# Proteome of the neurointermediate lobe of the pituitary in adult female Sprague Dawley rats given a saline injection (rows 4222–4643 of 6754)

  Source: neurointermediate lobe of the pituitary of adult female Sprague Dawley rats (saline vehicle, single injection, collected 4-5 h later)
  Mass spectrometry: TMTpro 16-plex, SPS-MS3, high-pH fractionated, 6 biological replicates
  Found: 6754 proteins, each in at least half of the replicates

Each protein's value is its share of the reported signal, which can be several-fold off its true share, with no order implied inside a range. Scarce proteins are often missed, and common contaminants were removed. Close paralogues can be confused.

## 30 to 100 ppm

| gene name | protein |
| --- | --- |
| AABR07039210.1 | NHS-like 2 |
| Abca1 | ATP-binding cassette subfamily A member 1 |
| Abca8 | ATP-binding cassette subfamily A member 8 |
| Abcc4 | ATP-binding cassette subfamily C member 4 |
| Abhd6 | Monoacylglycerol lipase ABHD6 |
| Acbd6 | Acyl-CoA-binding domain-containing protein 6 |
| Acy3 | N-acyl-aromatic-L-amino acid amidohydrolase (carboxylate-forming) |
| Adcy3 | Adenylate cyclase type 3 |
| Agap3 | ArfGAP with GTPase domain, ankyrin repeat and PH domain 3 |
| Aldh16a1 | Aldehyde dehydrogenase family 16 member A1 |
| Alg11 | GDP-Man:Man(3)GlcNAc(2)-PP-Dol alpha-1,2-mannosyltransferase |
| Alg9 | Mannosyltransferase |
| Amdhd2 | N-acetylglucosamine-6-phosphate deacetylase |
| Ankib1 | RBR-type E3 ubiquitin transferase |
| Ap1s1 | AP complex subunit sigma |
| Ap4e1 | AP-4 complex subunit epsilon |
| Apbh | Androgen-binding protein |
| Apoc1 | Apolipoprotein C-I |
| Apod | Apolipoprotein D |
| Aqp4 | Aquaporin-4 |
| Arfip2 | Arfaptin-2 |
| Arhgap12 | Rho GTPase-activating protein 12 |
| Arhgap18 | Rho GTPase activating protein 18 (Predicted), isoform CRA_a |
| Arhgef16 | LOC687105 protein |
| Arl6ip1 | ADP-ribosylation factor-like 6 interacting protein 1 |
| Arsa | Arylsulfatase A |
| Astn2 | Astrotactin 2 |
| Atg2a | Autophagy-related 2A |
| Atp11a | Phospholipid-transporting ATPase |
| Atrn | Attractin |
| B4galt4 | Beta-1,4-galactosyltransferase 4 |
| Babam1 | BRISC and BRCA1-A complex member 1 |
| Becn1 | Beclin-1 |
| Braf | B-Raf proto-oncogene, serine/threonine kinase |
| Brap | BRCA1-associated protein |
| Brinp1 | BMP/retinoic acid-inducible neural-specific protein 1 |
| Bzw2 | eIF5-mimic protein 1 |
| C1galt1 | Glycoprotein-N-acetylgalactosamine 3-beta-galactosyltransferase 1 |
| C1qa | Complement C1q subcomponent subunit A |
| C1s | Complement C1s subcomponent |
| Cacnb1 | Voltage-dependent L-type calcium channel subunit beta-1 |
| Camkk1 | Calcium/calmodulin-dependent protein kinase kinase 1 |
| Camlg | Guided entry of tail-anchored proteins factor CAMLG |
| Capn5 | Calpain-5 |
| Casp3 | Caspase-3 |
| Casp8 | Caspase-8 |
| Cbr4 | 3-oxoacyl-[acyl-carrier-protein] reductase |
| Ccdc112 | Coiled-coil domain-containing 112 |
| Ccdc25 | Coiled-coil domain-containing protein 25 |
| Ccdc50 | Coiled-coil domain-containing protein 50 |
| Ccm2 | CCM2 scaffold protein |
| Cd59 | CD59 glycoprotein |
| Cdc42ep4 | CDC42 effector protein (Rho GTPase binding) 4 (Predicted), isoform CRA_a |
| Cep41 | Centrosomal protein of 41 kDa |
| Cep43 | Centrosomal protein 43 |
| Cep97 | Centrosomal protein 97 |
| Cert1 | Ceramide transfer protein |
| Ces2c | Carboxylic ester hydrolase |
| Cfp | Complement factor properdin |
| Chm | Rab proteins geranylgeranyltransferase component A |
| Chmp1a | Charged multivesicular body protein 1a |
| Ciao2a | Cytosolic iron-sulfur assembly component 2A |
| Clcn7 | H(+)/Cl(-) exchange transporter 7 |
| Cldn11 | Claudin |
| Cmc1 | Uncharacterized protein |
| Cmc4 | Uncharacterized protein |
| Cnot11 | CCR4-NOT transcription complex subunit 11 |
| Cnot2 | CCR4-NOT transcription complex, subunit 2 |
| Cntfr | Ciliary neurotrophic factor receptor subunit alpha |
| Col14a1 | Collagen type XIV alpha 1 chain |
| Col1a2 | Collagen alpha-2(I) chain |
| Col4a1 | Collagen type IV alpha 1 chain |
| Commd7 | COMM domain-containing 7 |
| Cpn1 | Carboxypeptidase N catalytic chain |
| Cpped1 | Serine/threonine-protein phosphatase CPPED1 |
| Cpsf2 | Cleavage and polyadenylation specificity factor subunit 2 |
| Crtc1 | CREB-regulated transcription coactivator 1 |
| Csap1 | Common salivary protein 1 |
| Ctbp2 | C-terminal-binding protein 2 |
| Cyba | Cytochrome b-245 light chain |
| Cyp4f17 | Cytochrome P450, family 4, subfamily f, polypeptide 17 |
| Czib | CXXC motif containing zinc binding protein |
| Dap | Death-associated protein 1 |
| Dars2 | Aspartate--tRNA ligase, mitochondrial |
| Dcp1a | Decapping mRNA 1A |
| Ddt | D-dopachrome decarboxylase |
| Ddx24 | RNA helicase |
| Ddx31 | DEAD-box helicase 31 |
| Deptor | DEP domain-containing MTOR-interacting protein |
| Dhx32 | DEAH-box helicase 32 (putative) |
| Dip2c | Disco-interacting protein 2 homolog C |
| Dnph1 | 5-hydroxymethyl-dUMP N-hydrolase |
| Dnttip2 | Deoxynucleotidyltransferase, terminal,-interacting protein 2 |
| Dock6 | Dedicator of cytokinesis 6 |
| Dpyd | Dihydropyrimidine dehydrogenase |
| Dsc2 | Desmocollin 2 |
| Dtd2 | D-aminoacyl-tRNA deacylase |
| Dtnb | Dystrobrevin |
| Ece1 | Endothelin-converting enzyme 1 |
| Eci3 | Enoyl-Coenzyme A delta isomerase 3 |
| Efnb1 | Ephrin B1, isoform CRA_a |
| Efr3b | EFR3 homolog B |
| Eif1a | Eukaryotic translation initiation factor 4C |
| Eif2s3 | Eukaryotic translation initiation factor 2 subunit 3, X-linked |
| Eif4ebp2 | Eukaryotic translation initiation factor 4E binding protein 2, isoform CRA_b |
| Emc7 | ER membrane protein complex subunit 7 |
| Eml3 | EMAP-like 3 |
| Entpd3 | Ectonucleoside triphosphate diphosphohydrolase 3 |
| Erbb4 | Receptor tyrosine-protein kinase erbB-4 |
| Evi5l | Ecotropic viral integration site 5-like |
| Fam126a | Family with sequence similarity 126, member A |
| Fam126b | Family with sequence similarity 126, member B |
| Fam171a2 | Family with sequence similarity 171, member A2 |
| Fam172a | Family with sequence similarity 172, member A |
| Fam177a1 | Family with sequence similarity 177, member A1 |
| Fam185a | Family with sequence similarity 185, member A |
| Fam192a | Proteasome activator subunit 3-interacting protein 1 |
| Fbln5 | Fibulin-5 |
| Fbxo10 | F-box only protein 10 (Predicted), isoform CRA_a |
| Fbxo22 | F-box protein 22 |
| Fbxo7 | F-box only protein 7 |
| Fcsk | Fucose kinase |
| Fgfr1op2 | FGFR1 oncogene partner 2 homolog |
| Fhl2 | Four and a half LIM domains protein 2 |
| Fibp | FGF1 intracellular-binding protein |
| Fn3k | Protein-ribulosamine 3-kinase |
| Fntb | Protein farnesyltransferase subunit beta |
| Fzd2 | Frizzled-2 |
| Gabarapl2 | Gamma-aminobutyric acid receptor-associated protein-like 2 |
| Galt | Galactose-1-phosphate uridylyltransferase |
| Garnl3 | GTPase-activating Rap/RanGAP domain-like 3 |
| Gca | Grancalcin |
| Gcat | Glycine C-acetyltransferase |
| Gdpd2 | Glycerophosphodiester phosphodiesterase domain containing 2 (Predicted), isoform CRA_a |
| Ggact | Gamma-glutamylaminecyclotransferase |
| Gigyf1 | GRB10-interacting GYF protein 1 |
| Gnai1 | Guanine nucleotide-binding protein G(i) subunit alpha-1 |
| Gng11 | Guanine nucleotide-binding protein G(I)/G(S)/G(O) subunit gamma-11 |
| Gnpat | Dihydroxyacetone phosphate acyltransferase |
| Golm1 | Golgi membrane protein 1 |
| Gpc4 | Glypican 4 |
| Gstm6 | Glutathione S-transferase |
| Gtf2e2 | Transcription initiation factor IIE subunit beta |
| Gtf3c1 | General transcription factor 3C polypeptide 1 |
| Gtpbp3 | 5-taurinomethyluridine-[tRNA] synthase subunit GTPB3, mitochondrial |
| Hdgfl2 | Hepatoma-derived growth factor-related protein 2 |
| Herc1 | HECT and RLD domain-containing E3 ubiquitin protein ligase family member 1 |
| Hist3h2ba | Histone H2B |
| Hlcs | Holocarboxylase synthetase |
| Hsd11b1 | 11-beta-hydroxysteroid dehydrogenase 1 |
| Hspbap1 | HSPB1-associated protein 1 |
| Igf1r | Insulin-like growth factor 1 receptor |
| Igfbp5 | Insulin-like growth factor-binding protein 5 |
| Impdh1 | Inosine-5'-monophosphate dehydrogenase 1 |
| Inpp5k | Inositol polyphosphate-5-phosphatase K |
| Ints14 | Integrator complex subunit 14 |
| Ints5 | Integrator complex subunit 5 |
| Ipo8 | Importin 8 |
| Irf2bp1 | Interferon regulatory factor 2 binding protein 1 (Predicted) |
| Isy1 | Pre-mRNA-splicing factor ISY1 homolog |
| Itgam | Integrin alpha M |
| Iws1 | Protein IWS1 homolog |
| Jak1 | Janus kinase 1 |
| Jakmip1 | Janus kinase and microtubule-interacting protein 1 |
| Kat7 | Histone acetyltransferase |
| Kin | Kin17 DNA and RNA-binding protein |
| Klhdc4 | Kelch domain-containing 4 |
| Klhdc7a | Kelch domain-containing 7A |
| L3hypdh | Trans-L-3-hydroxyproline dehydratase |
| Larp4b | La ribonucleoprotein 4B |
| Lbh | Protein LBH |
| Leng8 | Leukocyte receptor cluster member 8 |
| Lgals5 | Galectin-5 |
| Lmtk2 | Lemur tyrosine kinase 2 |
| LOC100910143 | GPI ethanolamine phosphate transferase 2 |
| LOC100910678 | Coiled-coil domain-containing protein 72-like |
| LOC100910755 | RUN and FYVE domain-containing 2 |
| LOC108348051 | Cysteine and histidine-rich protein 1-like |
| LOC108351683 | Glyceraldehyde-3-phosphate dehydrogenase |
| LOC679594 | Similar to polyubiquitin |
| LOC679963 | Similar to eukaryotic translation elongation factor 1 alpha 1 |
| Lpcat1 | Lysophosphatidylcholine acyltransferase 1 |
| Lrrfip2 | Leucine-rich repeat flightless-interacting protein 2 |
| Lsm4 | U6 snRNA-associated Sm-like protein LSm4 |
| Lsm6 | RCG51654, isoform CRA_a |
| Lss | Lanosterol synthase |
| Lyrm1 | LYR motif-containing protein 1 |
| Lzts2 | Leucine zipper putative tumor suppressor 2 |
| Macrod1 | ADP-ribose glycohydrolase MACROD1 |
| Magi2 | Membrane associated guanylate kinase, WW and PDZ domain containing 2, isoform CRA_b |
| Magi3 | Membrane-associated guanylate kinase, WW and PDZ domain-containing protein 3 |
| Map1lc3b | Microtubule-associated protein 1 light chain 3 beta 2 |
| Map3k7 | Mitogen-activated protein kinase kinase kinase 7 |
| Mb | Myoglobin |
| Mbp | Myelin basic protein |
| Mcfd2 | Multiple coagulation factor deficiency 2 |
| Meak7 | MTOR-associated protein, eak-7 homolog |
| Med24 | Mediator of RNA polymerase II transcription subunit 24 |
| Med28 | Mediator of RNA polymerase II transcription subunit 28 |
| Med8 | Mediator complex subunit 8 |
| Mff | Mitochondrial fission factor |
| Mid1 | E3 ubiquitin-protein ligase Midline-1 |
| Mief1 | Mitochondrial dynamics protein MID51 |
| Mif | Macrophage migration inhibitory factor |
| Miga2 | Mitoguardin 2 |
| Mlycd | Malonyl-CoA decarboxylase, mitochondrial |
| Mrpl10 | 39S ribosomal protein L10, mitochondrial |
| mrpl11 | Mitochondrial ribosomal protein L11 |
| Mrpl14 | 39S ribosomal protein L14, mitochondrial |
| Mrpl15 | Mitochondrial ribosomal protein L15 |
| Mrpl30 | 39S ribosomal protein L30, mitochondrial |
| Mrpl42 | 28S ribosomal protein L42, mitochondrial |
| Mrpl43 | Mitochondrial ribosomal protein L43 |
| Mrpl45 | Mitochondrial ribosomal protein L45 |
| Mrpl49 | Mitochondrial ribosomal protein L49 |
| Mrps12 | Mitochondrial ribosomal protein S12 |
| Mrps21 | Mitochondrial ribosomal protein S21 |
| Mrps23 | Mitochondrial ribosomal protein S23 |
| Mrps5 | Mitochondrial ribosomal protein S5 |
| Mrps6 | Mitochondrial ribosomal protein S6 |
| Mrrf | Ribosome-recycling factor, mitochondrial |
| Mrtfb | Myocardin-related transcription factor B |
| Msrb2 | Methionine-R-sulfoxide reductase B2, mitochondrial |
| Mt-atp6 | ATP synthase F(0) complex subunit a |
| Mta1 | Metastasis-associated protein MTA1 |
| Mthfd2l | Bifunctional methylenetetrahydrofolate dehydrogenase/cyclohydrolase 2, mitochondrial |
| Mtres1 | Mitochondrial transcription rescue factor 1 |
| Mvb12a | Multivesicular body subunit 12A |
| Nck2 | Cytoplasmic protein |
| Ncoa2 | Nuclear receptor coactivator 2 |
| Ncstn | Nicastrin |
| Ndufb3 | NADH dehydrogenase [ubiquinone] 1 beta subcomplex subunit 3 |
| Nelfe | Negative elongation factor complex member E |
| NEWGENE_6497122 | FLYWCH family member 2 |
| Nfia | Nuclear factor 1 A-type |
| Nfib | Nuclear factor 1 |
| Nmb | Neuromedin B |
| Nmd3 | 60S ribosomal export protein NMD3 |
| Nme7 | Nucleoside diphosphate kinase 7 |
| Nmnat3 | Nicotinamide-nucleotide adenylyltransferase |
| Nog | Noggin |
| Npc1 | NPC intracellular cholesterol transporter 1 |
| Nradd | Death domain-containing membrane protein NRADD |
| Nras | GTPase NRas |
| Nt5c | 5', 3'-nucleotidase, cytosolic |
| Ntn1 | Netrin-1 |
| Nufip2 | Nuclear FMR1-interacting protein 2 |
| Nup107 | Nuclear pore complex protein Nup107 |
| Nup43 | Nucleoporin 43 |
| P4htm | Prolyl 4-hydroxylase, transmembrane |
| Pacs2 | Phosphofurin acidic cluster sorting protein 2 |
| Pafah1b3 | Platelet-activating factor acetylhydrolase IB subunit alpha1 |
| Paip1 | Poly(A)-binding protein-interacting protein 1 |
| Papln | Papilin, proteoglycan-like sulfated glycoprotein |
| Parm1 | Prostate androgen-regulated mucin-like protein 1 homolog |
| Pcif1 | Phosphorylated CTD-interacting factor 1 |
| Pcnt | Pericentrin |
| Pcyox1l | Prenylcysteine oxidase 1-like |
| Pde5a | Phosphodiesterase 5A, cGMP-specific, isoform CRA_a |
| Pfkfb4 | 6-phosphofructo-2-kinase/fructose-2,6-bisphosphatase 4 |
| Phactr4 | Phosphatase and actin regulator 4 |
| Phaf1 | Phagosome assembly factor 1 |
| Phldb1 | Pleckstrin homology-like domain family B member 1 |
| Pi4kb | Phosphatidylinositol 4-kinase beta |
| Pik3ca | Phosphatidylinositol 4,5-bisphosphate 3-kinase catalytic subunit alpha isoform |
| Plch1 | Phosphoinositide phospholipase C |
| Plekha7 | Pleckstrin homology domain-containing A7 |
| Plpp3 | Phospholipid phosphatase 3 |
| Plrg1 | Pleiotropic regulator 1 |
| Plscr3 | Phospholipid scramblase 3 |
| Pm20d2 | Xaa-Arg dipeptidase |
| Pmm1 | Phosphomannomutase |
| Pnpo | Pyridoxine-5'-phosphate oxidase |
| Pofut2 | GDP-fucose protein O-fucosyltransferase 2 |
| Polr2g | DNA-directed RNA polymerase II subunit RPB7 |
| Pomk | Protein O-mannose kinase |
| Ppfibp2 | PPFIA-binding protein 2 |
| Ppic | Peptidylprolyl isomerase C |
| Ppie | Peptidylprolyl isomerase E |
| Ppil2 | Peptidylprolyl isomerase-like 2 |
| Ppip5k1 | Inositol hexakisphosphate and diphosphoinositol-pentakisphosphate kinase 1 |
| Ppp1ca | Serine/threonine-protein phosphatase PP1-alpha catalytic subunit |
| Ppp4c | Serine/threonine-protein phosphatase 4 catalytic subunit |
| Ppwd1 | Peptidylprolyl isomerase domain and WD repeat containing 1 (Predicted) |
| Prmt3 | Protein arginine N-methyltransferase 3 |
| Prrt2 | Proline-rich transmembrane protein 2 |
| Psmb8 | Proteasome subunit beta type-8 |
| Ptdss2 | Phosphatidylserine synthase 2 |
| Pter | N-acetyltaurine hydrolase |
| Ptma | Prothymosin alpha |
| Ptms | Parathymosin |
| Ptpn1 | Tyrosine-protein phosphatase non-receptor type 1 |
| Ptrh2 | Aminoacyl-tRNA hydrolase |
| Pttg1ip | Pituitary tumor-transforming gene 1 protein-interacting protein |
| Rab25 | RAB25, member RAS oncogene family |
| Rab33a | RAB33A, member RAS oncogene family |
| Rab33b | RAB33B, member RAS oncogene family |
| Rab3d | GTP-binding protein Rab-3D |
| Rab3ip | Rab-3A-interacting protein |
| Rac2 | Rac family small GTPase 2 |
| Ralgps2 | Ral GEF with PH domain and SH3-binding motif 2 |
| Rapgef1 | Rap guanine nucleotide exchange factor 1 |
| Rars2 | Arginine--tRNA ligase |
| Rbbp6 | RB-binding protein 6, ubiquitin ligase |
| Rbm45 | Developmentally regulated RNA-binding protein 1 |
| Rbm5 | RNA-binding protein 5 |
| Rbm8a | RNA-binding protein 8A |
| Rbms2 | RNA-binding motif, single stranded-interacting protein 2 |
| Rbp4 | Retinol-binding protein 4 |
| Reep2 | Receptor expression-enhancing protein |
| Reln | Reelin |
| Rfesd | Rieske (Fe-S) domain-containing |
| Rfx1 | Regulatory factor X1 |
| Rfx5 | Regulatory factor X, 5 (Influences HLA class II expression) (Predicted) |
| RGD1304624 | Similar to RIKEN cDNA 2700097O09 |
| RGD1305178 | Similar to human chromosome 9 open reading frame 78 |
| RGD1564804 | Similar to chromosome 1 open reading frame 50 |
| Rhof | Ras homolog family member F, filopodia associated |
| Rims1 | Regulating synaptic membrane exocytosis protein 1 |
| Rnf114 | E3 ubiquitin-protein ligase RNF114 |
| Rnf11l1 | RCG50351, isoform CRA_b |
| Rnf25 | Ring finger protein 25 |
| Rngtt | mRNA-capping enzyme |
| Rpia | Ribose-5-phosphate isomerase |
| Rpl22l1 | RCG41580, isoform CRA_a |
| Rpl7l1 | RCG43676, isoform CRA_a |
| Rpp38 | Ribonuclease P/MRP 38 subunit (Human) |
| Rps6ka4 | Ribosomal protein S6 kinase |
| RragB | Ras-related GTP-binding protein B |
| Samd9 | Sterile alpha motif domain-containing 9 |
| Scaf11 | SR-related CTD-associated factor 11 |
| Scamp5 | Secretory carrier-associated membrane protein |
| Scn3a | Sodium channel protein type 3 subunit alpha |
| Setd1a | SET domain-containing 1A, histone lysine methyltransferase |
| Shank3 | SH3 and multiple ankyrin repeat domains protein 3 |
| Shroom3 | Shroom family member 3 |
| Six3 | SIX homeobox 3 |
| Slc16a10 | Monocarboxylate transporter 10 |
| Slc1a5 | Amino acid transporter |
| Slc22a17 | Solute carrier family 22 member 17 |
| Slc25a27 | Solute carrier family 25, member 27 |
| Slc30a9 | Proton-coupled zinc antiporter SLC30A9, mitochondrial |
| Slc7a8 | Large neutral amino acids transporter small subunit 2 |
| Slc9a7 | Solute carrier family 9 member A7 |
| Smarcad1 | SWI/SNF-related matrix-associated actin-dependent regulator of chromatin subfamily A-containing DEAD/H box 1 |
| Smoc1 | SPARC-related modular calcium-binding 1 |
| Smpd3 | Sphingomyelin phosphodiesterase |
| Snf8 | Vacuolar-sorting protein SNF8 |
| Snrpb2 | Small nuclear ribonucleoprotein polypeptide B2 |
| Snrpel1 | Small nuclear ribonucleoprotein E |
| Snx3 | Sorting nexin-3 |
| Snx32 | Sorting nexin |
| Soat1 | Sterol O-acyltransferase 1 |
| Sod3 | Extracellular superoxide dismutase [Cu-Zn] |
| Sox2 |  |
| Sp100 | SP100 nuclear antigen |
| Spcs1 | Signal peptidase complex subunit 1 |
| Sppl2a | Signal peptide peptidase-like 2A |
| Stard7 | StAR-related lipid transfer domain-containing 7 |
| Stbd1 | Starch-binding domain-containing protein 1 |
| Stk32c | Serine/threonine kinase 32C |
| Sts | Steroid sulfatase |
| Stx2 | Syntaxin-2 |
| Stx6 | Syntaxin-6 |
| Sult1a1 | Sulfotransferase 1A1 |
| Sun2 | Sad1 and UNC84 domain-containing 2 |
| Synj2bp | Synaptojanin-2-binding protein |
| Taf10 | Transcription initiation factor TFIID subunit 10 |
| Tax1bp1 | Tax1-binding protein 1 homolog |
| Tbc1d17 | TBC1 domain family, member 17 |
| Terf2 | Telomeric repeat-binding factor |
| Tfrc | Transferrin receptor protein 1 |
| Them6 | Protein THEM6 |
| Thoc6 | THO complex subunit 6 homolog |
| Thumpd3 | THUMP domain-containing 3 |
| Timm10b | Mitochondrial import inner membrane translocase subunit Tim10 B |
| Tlk1 | Tousled-like kinase 1 |
| Tmem176b | Transmembrane protein 176B |
| Tmem201 | Transmembrane protein 201 |
| Tmf1 | RCG56136, isoform CRA_a |
| Tomm20 | Mitochondrial import receptor subunit TOM20 homolog |
| Tor3a | Torsin-3A |
| Tp53i11 | Tumor protein p53-inducible protein 11 |
| Tpst1 | Protein-tyrosine sulfotransferase 1 |
| Trim56 | RCG21693, isoform CRA_a |
| Trmu | Mitochondrial tRNA-specific 2-thiouridylase 1 |
| Trpm3 | Transient receptor potential cation channel, subfamily M, member 3 |
| Tspan14 | Tetraspanin 14 |
| Ttc21b | Tetratricopeptide repeat domain 21B |
| Ttc5 | Tetratricopeptide repeat protein 5 |
| Ttyh1 | Protein tweety homolog 1 |
| Txlng | Taxilin gamma |
| Txndc9 | Thioredoxin domain-containing protein 9 |
| Ube2j1 | Ubiquitin-conjugating enzyme E2, J1 |
| Ubr3 | E3 ubiquitin-protein ligase |
| Ubr5 | E3 ubiquitin-protein ligase UBR5 |
| Uck1 | Uridine-cytidine kinase |
| Unc5c | Netrin receptor UNC5 |
| Unc5d | Netrin receptor UNC5 |
| Uqcc4 | Ubiquinol-cytochrome c reductase complex assembly factor 4 |
| Uqcr10 | Complex III subunit 9 |
| Usp9y | Ubiquitin-specific peptidase 9, Y-linked |
| Vamp1 | Vesicle-associated membrane protein 1 |
| Vamp5 | Vesicle-associated membrane protein 5 |
| Vasn | Vasorin |
| Vom2r52 | Vomeronasal 2 receptor, 52 |
| Vps37a | Similar to DNA segment, Chr 8, ERATO Doi 531, expressed, isoform CRA_c |
| Wasf1 | Actin-binding protein WASF1 |
| Wdr13 | Uncharacterized protein |
| Wnk4 | Non-specific serine/threonine protein kinase |
| Wrn | DNA helicase |
| Wrnip1 | ATPase WRNIP1 |
| Xaf1 | XIAP-associated factor 1 |
| Xpc | XPC complex subunit, DNA damage recognition and repair factor |
| Yap1 | Transcriptional coactivator YAP1 |
| Yy1 | Transcription factor YY1 |
| Zc3h4 | Zinc finger CCCH-type-containing 4 |
| Zcchc18 | Zinc finger, CCHC domain-containing 18 |
| Zfyve16 | Zinc finger FYVE-type-containing 16 |
| Zmiz1 | Zinc finger, MIZ-type-containing 1 |
| Znf22 | Zinc finger protein 22 |
| Znf709l | Zinc finger protein 709 like |